Tb927.10.14160, Aquaglyceroporin 3, Trypanosoma brucei

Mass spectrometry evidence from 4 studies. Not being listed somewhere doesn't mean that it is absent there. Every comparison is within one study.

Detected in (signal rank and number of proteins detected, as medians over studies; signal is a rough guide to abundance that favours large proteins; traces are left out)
- cultured cells: rank 200 of 3600 (3 studies, 160 to 2100)
- bloodstream form: rank 340 of 3900 (1 study)

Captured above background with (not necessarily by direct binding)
- CARP3-BirA* proximity labelling vs control [streptavidin pull-downs from Trypanosoma brucei bloodstream forms]: 2.7-fold (n=3)